Tlr3 Toll-like receptor 3 in Mus musculus

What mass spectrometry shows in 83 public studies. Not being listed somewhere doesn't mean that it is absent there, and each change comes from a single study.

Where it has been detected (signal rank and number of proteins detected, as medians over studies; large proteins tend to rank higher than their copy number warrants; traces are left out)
- MutuDC cells	no. 220 of 6400 (1 study)
- liver sinusoidal endothelial cells	no. 1200 of 6500 (1 study)
- intestinal crypts	no. 1000 of 4100 (1 study)
- liver endothelial cells	no. 1100 of 4100 (1 study)
- cecal submucosal edema	no. 980 of 2100 (1 study)
- microglia	no. 1700 of 6100 (8 studies, middle half 1600 to 2000)
- colon epithelium (Mus musculus with Citrobacter rodentium)	no. 2000 of 6300 (1 study)
- cultured microglia	no. 2300 of 7000 (1 study)
- forebrain	no. 2600 of 7600 (1 study)
- colon epithelial cells	no. 2500 of 6800 (3 studies, 2200 to 2800)
- splenic red pulp macrophages	no. 2400 of 6400 (1 study)
- cerebral microvessels	no. 1600 of 2300 (1 study)
- pericytes	no. 2300 of 5000 (1 study)
- brain endothelial cells	no. 2700 of 6400 (2 studies, 2600 to 2700)
- small intestine	no. 3000 of 6900 (1 study)
- jejunum	no. 3300 of 7600 (2 studies, 2000 to 4500)
- nucleus pulposus	no. 2600 of 4300 (1 study)
- liver-recruited macrophages	no. 2800 of 4600 (1 study)
- subcutaneous white adipose tissue	no. 3500 of 7100 (2 studies, 3200 to 3800)
- kidney glomerulus	no. 3900 of 8800 (1 study)
- colon	no. 3900 of 8800 (3 studies, 3600 to 5600)
- intestinal epithelial cells	no. 3600 of 7300 (1 study)
- pancreatic islets	no. 3700 of 7000 (2 studies, 3600 to 3800)
- hepatocytes	no. 3300 of 5300 (2 studies, 2400 to 4100)
- spinal cord macrophages	no. 4100 of 8400 (1 study)
- bone marrow-derived macrophages	no. 3600 of 6200 (5 studies, 2200 to 4600)
- lung	no. 3800 of 6800 (6 studies, 2100 to 5800)
- adipose tissue	no. 3800 of 6500 (1 study)
- subcutaneous adipose tissue	no. 4400 of 8700 (1 study)
- liver	no. 3800 of 6400 (9 studies, middle half 2200 to 4700)
- marginal zone B cells	no. 3300 of 4900 (1 study)
- splenic marginal zone B cells	no. 3300 of 4900 (1 study)
- small intestine epithelium	no. 3300 of 4900 (1 study)
- large intestine	no. 4100 of 7300 (1 study)
- spleen	no. 4300 of 8200 (4 studies, 3500 to 5200)
- visceral adipose tissue	no. 4500 of 8700 (1 study)
- glomeruli	no. 4800 of 9700 (1 study)
- gonadal white adipocytes	no. 4400 of 7600 (1 study)
- gonadal adipose tissue	no. 4100 of 6400 (1 study)
- cortex	no. 4400 of 6700 (1 study)
- glomerulus	no. 4300 of 6300 (1 study)
- hippocampus	no. 4900 of 7600 (2 studies, 4100 to 5700)
- brown adipose tissue	no. 5000 of 7900 (1 study)
- pancreas	no. 5300 of 7900 (1 study)
- kidney	no. 6400 of 9200 (2 studies, 5400 to 7300)

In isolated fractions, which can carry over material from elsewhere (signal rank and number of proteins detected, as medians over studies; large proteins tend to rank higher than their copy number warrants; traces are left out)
- splenic dendritic cells, intracellular compartment	no. 170 of 1500 (1 study)
- splenic dendritic cells, plasma membrane	no. 160 of 1400 (1 study)
- brain endothelial cells, extracellular vesicles	no. 1300 of 4900 (1 study)

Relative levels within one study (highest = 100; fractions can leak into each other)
- microglia 100, cultured microglia 78, BV-2 cells 1
- fractions of 4T1 cells: motile vesicles 100, blebbisomes 12, small extracellular vesicles 8, 2800 g pellet 8, down to large extracellular vesicles 8

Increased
- tibial bone marrow of adult male C57BL/6JCrl mice; adenine-induced chronic kidney disease vs control diet, both vehicle-treated: 1.6-fold (n=5)
- membrane fraction of bone marrow cells from INR leukemic mice co-cultured with bone marrow endothelial cells; Compound 27 Elovl1 inhibitor (7 days) vs vehicle: 2.8-fold (n=3)
- interscapular brown adipose tissue of mice; high-fat diet vs normal chow diet: 1.3-fold (n=4)
- immortalized adult-derived mouse microglial (IMG) cells; LPS (24 h) vs untreated, in wild type cells: 1.6-fold (n=3)
- kidney of mice with hepatocyte-specific Uox deletion and control mice; liver-specific Uox knockout vs control: 1.5-fold (n=6)
- mouse macrophages in culture; Neisseria OMVs (50 µg/mL, 24 h) vs PBS: 2.3-fold (n=3)
- macrophages differentiated in culture from mouse Hoxb8 progenitors with M-CSF; LPS (100 ng/ml, 24 h) vs untrained: 4.2-fold (n=4)
- macrophages differentiated in culture from mouse Hoxb8 progenitors with M-CSF; poly(I:C) (10 µg/ml, 24 h) vs untrained: 6.1-fold (n=4)
- acutely isolated (CD11b MACS) microglia from mice; Cln3Δex7/8 homozygous vs control, at 3 months of age: 1.6-fold (n=5)
- mouse RAW264.7 macrophage cell line; IFN-γ and LPS (24 h) vs untreated: quantified only in M1 IFN-γ+LPS (n=3, technical repeats)
- phagosomes isolated from RAW264.7 mouse macrophages; IFN-γ activation vs resting: 38-fold (n=3)
- RAW264.7-Dox-Cas9 mouse macrophage cells with Cas9 induced by doxycycline; LPS vs untreated, in ROSA control knockout cells: 2.6-fold (n=3)
- spleen of C57BL/6J mice; 4 weeks vs 1 week of age: 2-fold (n=10)

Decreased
- CD11b-positive microglia isolated from cerebrum of mice; APP NL-G-F knock-in vs wild type, 12 months old: 1.9-fold (n=3)
- primary hepatocytes isolated from liver of adult male C57BL/6NTac mice and 2D-cultured vs liver of adult male C57BL/6NTac mice; 24 h 2D culture of primary hepatocytes vs whole liver: 6.2-fold (n=8)

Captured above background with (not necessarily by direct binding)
- lysosome immunoprecipitates from liver of adult mice; LysoTag (L+) lysosome IP vs control (L-) IP: 59-fold (n=3)

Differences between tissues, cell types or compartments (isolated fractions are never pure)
- extracellular vesicles from mouse 4T1 breast cancer cells; MoVes vs small EVs: 14-fold higher (n=3)
- extracellular vesicles from mouse 4T1 breast cancer cells; MoVes vs large EVs: 11-fold higher (n=3)
- Mus musculus; isolated brain endothelial cells vs full brain tissue: quantified only in Brain endothelial cells (n=4)
- Mus musculus; cTECs vs mTECs: 1.6-fold lower (n=3)
- Mus musculus; pDC vs cDC1: 25-fold lower (n=4)